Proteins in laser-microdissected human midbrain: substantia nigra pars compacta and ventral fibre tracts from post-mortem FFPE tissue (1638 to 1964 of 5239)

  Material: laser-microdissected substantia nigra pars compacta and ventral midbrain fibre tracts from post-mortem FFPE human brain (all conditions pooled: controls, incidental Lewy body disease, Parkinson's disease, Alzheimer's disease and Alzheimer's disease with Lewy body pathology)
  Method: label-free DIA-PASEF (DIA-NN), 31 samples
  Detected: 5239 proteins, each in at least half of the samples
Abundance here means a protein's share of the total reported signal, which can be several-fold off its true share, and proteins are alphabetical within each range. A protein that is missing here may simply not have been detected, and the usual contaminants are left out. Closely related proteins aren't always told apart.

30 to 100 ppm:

| gene name | protein name |
| --- | --- |
| ABHD12 | Lysophosphatidylserine lipase ABHD12 |
| ABI1 | Abl interactor 1 |
| ABLIM1 | Actin-binding LIM protein 1 |
| ACAD9 | Complex I assembly factor ACAD9, mitochondrial |
| ACADSB | Short/branched chain specific acyl-CoA dehydrogenase, mitochondrial |
| ACHE | Acetylcholinesterase |
| ACO1 | Cytoplasmic aconitate hydratase |
| ACSBG1 | Long-chain-fatty-acid--CoA ligase ACSBG1 |
| ACTR3B | Actin-related protein 3B |
| ACY1 | Aminoacylase-1 |
| ACYP1 | Acylphosphatase-1 |
| ADCY5 | Adenylate cyclase type 5 |
| ADISSP | Adipose-secreted signaling protein |
| ADPRS | ADP-ribosylhydrolase ARH3 |
| AGAP3 | Arf-GAP with GTPase, ANK repeat and PH domain-containing protein 3 |
| AGT | Angiotensinogen |
| AIMP2 | Aminoacyl tRNA synthase complex-interacting multifunctional protein 2 |
| AK2 | Adenylate kinase 2, mitochondrial |
| AP1S1 | AP-1 complex subunit sigma-1A |
| AP3D1 | AP-3 complex subunit delta-1 |
| AP3M2 | AP-3 complex subunit mu-2 |
| APEX1 | DNA repair nuclease/redox regulator APEX1 |
| APOL2 | Apolipoprotein L2 |
| ARCN1 | Coatomer subunit delta |
| ARFGEF3 | Brefeldin A-inhibited guanine nucleotide-exchange protein 3 |
| ARPP19 | cAMP-regulated phosphoprotein 19 |
| ATL3 | Atlastin-3 |
| ATP6AP1 | V-type proton ATPase subunit S1 |
| ATPAF1 | ATP synthase mitochondrial F1 complex assembly factor 1 |
| BAG3 | BAG family molecular chaperone regulator 3 |
| BCKDHA | 2-oxoisovalerate dehydrogenase subunit alpha, mitochondrial |
| BCL2L13 | Bcl-2-like protein 13 |
| BCS1L | Mitochondrial chaperone BCS1 |
| BOLA2 | BolA-like protein 2 |
| BPHL | Serine hydrolase BPHL |
| BRAF | Serine/threonine-protein kinase B-raf |
| BSN | Protein bassoon |
| CARMIL2 | Capping protein, Arp2/3 and myosin-I linker protein 2 |
| CCDC124 | Coiled-coil domain-containing protein 124 |
| CCDC127 | Coiled-coil domain-containing protein 127 |
| CD82 | CD82 antigen |
| CHCHD6 | MICOS complex subunit MIC25 |
| CHMP3 | Charged multivesicular body protein 3 |
| CIAPIN1 | Anamorsin |
| CIRBP | Cold-inducible RNA-binding protein |
| CLASP1 | CLIP-associating protein 1 |
| CLCN6 | H(+)/Cl(-) exchange transporter 6 |
| CLDND1 | Claudin domain-containing protein 1 |
| CLUH | Clustered mitochondria protein homolog |
| COCH | Cochlin |
| COL6A1 | Collagen alpha-1(VI) chain |
| COPS5 | COP9 signalosome complex subunit 5 |
| COPS8 | COP9 signalosome complex subunit 8 |
| COQ9 | Ubiquinone biosynthesis protein COQ9, mitochondrial |
| CORO1C | Coronin-1C |
| CPE | Carboxypeptidase E |
| CPT2 | Carnitine O-palmitoyltransferase 2, mitochondrial |
| CRABP1 | Cellular retinoic acid-binding protein 1 |
| CTSZ | Cathepsin Z |
| CUL5 | Cullin-5 |
| CYB5A | Cytochrome b5 |
| CYRIA | CYFIP-related Rac1 interactor A |
| CZIB | CXXC motif containing zinc binding protein |
| DARS2 | Aspartate--tRNA ligase, mitochondrial |
| DBNL | Drebrin-like protein |
| DCAKD | Dephospho-CoA kinase domain-containing protein |
| DDRGK1 | DDRGK domain-containing protein 1 |
| DERA | Deoxyribose-phosphate aldolase |
| DMAC2L | ATP synthase subunit s, mitochondrial |
| DNAJA1 | DnaJ homolog subfamily A member 1 |
| DNAJB1 | DnaJ homolog subfamily B member 1 |
| DNAJB4 | DnaJ homolog subfamily B member 4 |
| DNPEP | Aspartyl aminopeptidase |
| DRG2 | Developmentally-regulated GTP-binding protein 2 |
| DTNA | Dystrobrevin alpha |
| ECI1 | Enoyl-CoA delta isomerase 1, mitochondrial |
| EHD1 | EH domain-containing protein 1 |
| EIF3C | Eukaryotic translation initiation factor 3 subunit C |
| EIF3G | Eukaryotic translation initiation factor 3 subunit G |
| EIF3I | Eukaryotic translation initiation factor 3 subunit I |
| EIF3J | Eukaryotic translation initiation factor 3 subunit J |
| EIF3L | Eukaryotic translation initiation factor 3 subunit L |
| EIF4A1 | Eukaryotic initiation factor 4A-I |
| EIF4G1 | Eukaryotic translation initiation factor 4 gamma 1 |
| ELOC | Elongin-C |
| ENPP4 | Bis(5'-adenosyl)-triphosphatase ENPP4 |
| EPHX2 | Bifunctional epoxide hydrolase 2 |
| EPS15 | Epidermal growth factor receptor substrate 15 |
| ERH | Enhancer of rudimentary homolog |
| ERI3 | ERI1 exoribonuclease 3 |
| ERLIN2 | Erlin-2 |
| ERMP1 | Endoplasmic reticulum metallopeptidase 1 |
| EXOC4 | Exocyst complex component 4 |
| EXOC6B | Exocyst complex component 6B |
| FABP6 | Gastrotropin |
| FBXL18 | F-box/LRR-repeat protein 18 |
| FCSK | L-fucose kinase |
| FDXR | NADPH:adrenodoxin oxidoreductase, mitochondrial |
| FGB | Fibrinogen beta chain |
| FGF12 | Fibroblast growth factor 12 |
| FIBP | Acidic fibroblast growth factor intracellular-binding protein |
| FLNC | Filamin-C |
| FNTA | Protein farnesyltransferase/geranylgeranyltransferase type-1 subunit alpha |
| FSD1 | Fibronectin type III and SPRY domain-containing protein 1 |
| FUBP1 | Far upstream element-binding protein 1 |
| GABRB2 | Gamma-aminobutyric acid receptor subunit beta-2 |
| GALK1 | Galactokinase |
| GART | Trifunctional purine biosynthetic protein adenosine-3 |
| GBE1 | 1,4-alpha-glucan-branching enzyme |
| GFM1 | Elongation factor G, mitochondrial |
| GGT5 | Glutathione hydrolase 5 proenzyme |
| GIMAP4 | GTPase IMAP family member 4 |
| GK | Glycerol kinase |
| GLRX5 | Glutaredoxin-related protein 5, mitochondrial |
| GMPPB | Mannose-1-phosphate guanylyltransferase catalytic subunit beta |
| GMPR | GMP reductase 1 |
| GNG12 | Guanine nucleotide-binding protein G(I)/G(S)/G(O) subunit gamma-12 |
| GPC1 | Glypican-1 |
| GRPEL1 | GrpE protein homolog 1, mitochondrial |
| H3-4 | Histone H3.1t |
| HDHD3 | Haloacid dehalogenase-like hydrolase domain-containing protein 3 |
| HDLBP | Vigilin |
| HINT3 | Adenosine 5'-monophosphoramidase HINT3 |
| HMGB1 | High mobility group protein B1 |
| HNMT | Histamine N-methyltransferase |
| HNRNPL | Heterogeneous nuclear ribonucleoprotein L |
| HRG | Histidine-rich glycoprotein |
| HS1BP3 | HCLS1-binding protein 3 |
| HSD17B8 | (3R)-3-hydroxyacyl-CoA dehydrogenase |
| HSPBP1 | Hsp70-binding protein 1 |
| IGHG2 | Immunoglobulin heavy constant gamma 2 |
| IGHM | Immunoglobulin heavy constant mu |
| ILF2 | Interleukin enhancer-binding factor 2 |
| IMPDH2 | Inosine-5'-monophosphate dehydrogenase 2 |
| INPP4A | Inositol polyphosphate-4-phosphatase type I A |
| INPP5A | Inositol polyphosphate-5-phosphatase A |
| JOSD2 | Josephin-2 |
| KARS1 | Lysine--tRNA ligase |
| KCTD21 | BTB/POZ domain-containing protein KCTD21 |
| KHDRBS1 | KH domain-containing, RNA-binding, signal transduction-associated protein 1 |
| KHSRP | Far upstream element-binding protein 2 |
| KIAA0930 | Uncharacterized protein KIAA0930 |
| KIF5A | Kinesin heavy chain isoform 5A |
| KLC2 | Kinesin light chain 2 |
| LAMA2 | Laminin subunit alpha-2 |
| LAMP1 | Lysosome-associated membrane glycoprotein 1 |
| LAMTOR1 | Ragulator complex protein LAMTOR1 |
| LAMTOR4 | Ragulator complex protein LAMTOR4 |
| LARP1 | La-related protein 1 |
| LIN7A | Protein lin-7 homolog A |
| LRRC40 | Leucine-rich repeat-containing protein 40 |
| LRRC57 | Leucine-rich repeat-containing protein 57 |
| LYPLAL1 | Lysophospholipase-like protein 1 |
| LZIC | Protein LZIC |
| LZTFL1 | Leucine zipper transcription factor-like protein 1 |
| MAN2C1 | Alpha-mannosidase 2C1 |
| MAP1S | Microtubule-associated protein 1S |
| MAPK8 | Mitogen-activated protein kinase 8 |
| MARK1 | Serine/threonine-protein kinase MARK1 |
| MATR3 | Matrin-3 |
| MBOAT7 | Membrane-bound acylglycerophosphatidylinositol O-acyltransferase MBOAT7 |
| MCAM | Cell surface glycoprotein MUC18 |
| MDP1 | Magnesium-dependent phosphatase 1 |
| MECP2 | Methyl-CpG-binding protein 2 |
| METTL26 | Methyltransferase-like 26 |
| MMUT | Methylmalonyl-CoA mutase, mitochondrial |
| MOGS | Mannosyl-oligosaccharide glucosidase |
| MRAS | Ras-related protein M-Ras |
| MRPS28 | Small ribosomal subunit protein bS1m |
| MT-CO1 | Cytochrome c oxidase subunit 1 |
| MT-ND2 | NADH-ubiquinone oxidoreductase chain 2 |
| MTM1 | Myotubularin |
| MTMR2 | Phosphatidylinositol-3,5-bisphosphate 3-phosphatase MTMR2 |
| MTX2 | Metaxin-2 |
| MXRA7 | Matrix-remodeling-associated protein 7 |
| NCOA7 | Nuclear receptor coactivator 7 |
| NDUFAF3 | NADH dehydrogenase [ubiquinone] 1 alpha subcomplex assembly factor 3 |
| NDUFS6 | NADH dehydrogenase [ubiquinone] iron-sulfur protein 6, mitochondrial |
| NECAB2 | N-terminal EF-hand calcium-binding protein 2 |
| NID2 | Nidogen-2 |
| NPM1 | Nucleophosmin |
| NRXN3 | Neurexin-3 |
| NT5C | 5'(3')-deoxyribonucleotidase, cytosolic type |
| NT5DC1 | 5'-nucleotidase domain-containing protein 1 |
| NUP93 | Nuclear pore complex protein Nup93 |
| OCIAD1 | OCIA domain-containing protein 1 |
| OGT | UDP-N-acetylglucosamine--peptide N-acetylglucosaminyltransferase 110 kDa subunit |
| OPCML | Opioid-binding protein/cell adhesion molecule |
| P2RX7 | P2X purinoceptor 7 |
| PACS2 | Phosphofurin acidic cluster sorting protein 2 |
| PAK2 | Serine/threonine-protein kinase PAK 2 |
| PALS2 | Protein PALS2 |
| PBDC1 | Protein PBDC1 |
| PCBD1 | Pterin-4-alpha-carbinolamine dehydratase |
| PDCD10 | Programmed cell death protein 10 |
| PDE1A | Dual specificity calcium/calmodulin-dependent 3',5'-cyclic nucleotide phosphodiesterase 1A |
| PEX5 | Peroxisomal targeting signal 1 receptor |
| PFDN4 | Prefoldin subunit 4 |
| PGAM5 | Serine/threonine-protein phosphatase PGAM5, mitochondrial |
| PHLDB1 | Pleckstrin homology-like domain family B member 1 |
| PICK1 | PRKCA-binding protein |
| PIP4K2C | Phosphatidylinositol 5-phosphate 4-kinase type-2 gamma |
| PKLR | Pyruvate kinase PKLR |
| PLAA | Phospholipase A-2-activating protein |
| PLCD3 | 1-phosphatidylinositol 4,5-bisphosphate phosphodiesterase delta-3 |
| PLXNB1 | Plexin-B1 |
| PNPLA6 | Patatin-like phospholipase domain-containing protein 6 |
| PPAT | Amidophosphoribosyltransferase |
| PPFIA3 | Liprin-alpha-3 |
| PPP1R14A | Protein phosphatase 1 regulatory subunit 14A |
| PPP2R2D | Serine/threonine-protein phosphatase 2A 55 kDa regulatory subunit B delta isoform |
| PPP2R5B | Serine/threonine-protein phosphatase 2A 56 kDa regulatory subunit beta isoform |
| PRDX4 | Peroxiredoxin-4 |
| PRKAG1 | 5'-AMP-activated protein kinase subunit gamma-1 |
| PRKCE | Protein kinase C epsilon type |
| PRODH | Proline dehydrogenase 1, mitochondrial |
| PSAP | Prosaposin |
| PSMC6 | 26S proteasome regulatory subunit 10B |
| PSMD1 | 26S proteasome non-ATPase regulatory subunit 1 |
| PSMD10 | 26S proteasome non-ATPase regulatory subunit 10 |
| PSMD12 | 26S proteasome non-ATPase regulatory subunit 12 |
| PSMD14 | 26S proteasome non-ATPase regulatory subunit 14 |
| PSME1 | Proteasome activator complex subunit 1 |
| PSMF1 | Proteasome inhibitor PI31 subunit |
| PSPC1 | Paraspeckle component 1 |
| PSPH | Phosphoserine phosphatase |
| PTGR3 | Prostaglandin reductase 3 |
| PTK2B | Protein-tyrosine kinase 2-beta |
| PTPRE | Receptor-type tyrosine-protein phosphatase epsilon |
| PUDP | Pseudouridine-5'-phosphatase |
| QARS1 | Glutamine--tRNA ligase |
| RAB22A | Ras-related protein Rab-22A |
| RAB39B | Ras-related protein Rab-39B |
| RAB3GAP2 | Rab3 GTPase-activating protein non-catalytic subunit |
| RAB4A | Ras-related protein Rab-4A |
| RABEP1 | Rab GTPase-binding effector protein 1 |
| RABGAP1 | Rab GTPase-activating protein 1 |
| RAD23A | UV excision repair protein RAD23 homolog A |
| RAP1B | Ras-related protein Rap-1b |
| RAP1GAP | Rap1 GTPase-activating protein 1 |
| RASA3 | Ras GTPase-activating protein 3 |
| RCN2 | Reticulocalbin-2 |
| RGS12 | Regulator of G-protein signaling 12 |
| RHOT1 | Mitochondrial Rho GTPase 1 |
| RPL11 | Large ribosomal subunit protein uL5 |
| RPL17 | Large ribosomal subunit protein uL22 |
| RPL18A | Large ribosomal subunit protein eL20 |
| RPL24 | Large ribosomal subunit protein eL24 |
| RPL29 | Large ribosomal subunit protein eL29 |
| RPL34 | Large ribosomal subunit protein eL34 |
| RPL38 | Large ribosomal subunit protein eL38 |
| RPL7A | Large ribosomal subunit protein eL8 |
| RPS2 | Small ribosomal subunit protein uS5 |
| RPS21 | Small ribosomal subunit protein eS21 |
| RPS23 | Small ribosomal subunit protein uS12 |
| RPS24 | Small ribosomal subunit protein eS24 |
| RPS25 | Small ribosomal subunit protein eS25 |
| RTRAF | RNA transcription, translation and transport factor protein |
| SAR1B | Small COPII coat GTPase SAR1B |
| SCN2B | Sodium channel regulatory subunit beta-2 |
| SEC31A | Protein transport protein Sec31A |
| SEPTIN14 | Septin-14 |
| SEPTIN6 | Septin-6 |
| SGTA | Small glutamine-rich tetratricopeptide repeat-containing protein alpha |
| SLC25A10 | Mitochondrial dicarboxylate carrier |
| SLC25A25 | Mitochondrial adenyl nucleotide antiporter SLC25A25 |
| SLC30A9 | Proton-coupled zinc antiporter SLC30A9, mitochondrial |
| SLC35D3 | Solute carrier family 35 member D3 |
| SLC6A17 | Sodium-dependent neutral amino acid transporter SLC6A17 |
| SLC6A9 | Sodium- and chloride-dependent glycine transporter 1 |
| SLC7A14 | Solute carrier family 7 member 14 |
| SLC9A6 | Sodium/hydrogen exchanger 6 |
| SLC9A7 | Sodium/hydrogen exchanger 7 |
| SLK | STE20-like serine/threonine-protein kinase |
| SNAP29 | Synaptosomal-associated protein 29 |
| SNRPD2 | Small nuclear ribonucleoprotein Sm D2 |
| SNX12 | Sorting nexin-12 |
| SNX18 | Sorting nexin-18 |
| SORT1 | Sortilin |
| SPATA20 | Spermatogenesis-associated protein 20 |
| SPTBN4 | Spectrin beta chain, non-erythrocytic 4 |
| SQSTM1 | Sequestosome-1 |
| SRSF6 | Serine/arginine-rich splicing factor 6 |
| STARD9 | StAR-related lipid transfer protein 9 |
| STK32C | Serine/threonine-protein kinase 32C |
| STUB1 | E3 ubiquitin-protein ligase CHIP |
| STXBP3 | Syntaxin-binding protein 3 |
| STXBP5 | Syntaxin-binding protein 5 |
| SURF4 | Surfeit locus protein 4 |
| SV2B | Synaptic vesicle glycoprotein 2B |
| SYNJ2BP | Synaptojanin-2-binding protein |
| SYNM | Synemin |
| SYT7 | Synaptotagmin-7 |
| TAGLN | Transgelin |
| TARS1 | Threonine--tRNA ligase 1, cytoplasmic |
| TARS3 | Threonine--tRNA ligase 2, cytoplasmic |
| TBCE | Tubulin-specific chaperone E |
| THOP1 | Thimet oligopeptidase |
| TINAGL1 | Tubulointerstitial nephritis antigen-like |
| TKFC | Triokinase/FMN cyclase |
| TMEM205 | Transmembrane protein 205 |
| TMEM65 | Transmembrane protein 65 |
| TMX3 | Protein disulfide-isomerase TMX3 |
| TOMM20 | Mitochondrial import receptor subunit TOM20 homolog |
| TPD52L1 | Tumor protein D53 |
| TRA2A | Transformer-2 protein homolog alpha |
| TRAPPC9 | Trafficking protein particle complex subunit 9 |
| TRIM28 | Transcription intermediary factor 1-beta |
| TSG101 | Tumor susceptibility gene 101 protein |
| TTLL12 | Tubulin--tyrosine ligase-like protein 12 |
| U2AF2 | Splicing factor U2AF 65 kDa subunit |
| UAP1L1 | UDP-N-acetylhexosamine pyrophosphorylase-like protein 1 |
| UBE2O | (E3-independent) E2 ubiquitin-conjugating enzyme |
| UBXN1 | UBX domain-containing protein 1 |
| UBXN6 | UBX domain-containing protein 6 |
| UFL1 | E3 UFM1-protein ligase 1 |
| UTRN | Utrophin |
| VAMP3 | Vesicle-associated membrane protein 3 |
| VBP1 | Prefoldin subunit 3 |
| VPS16 | Vacuolar protein sorting-associated protein 16 homolog |
| VPS51 | Vacuolar protein sorting-associated protein 51 homolog |
| VPS53 | Vacuolar protein sorting-associated protein 53 homolog |
| WASHC5 | WASH complex subunit 5 |
| WASL | Actin nucleation-promoting factor WASL |
| WDR91 | WD repeat-containing protein 91 |
| XPO1 | Exportin-1 |
| YES1 | Tyrosine-protein kinase Yes |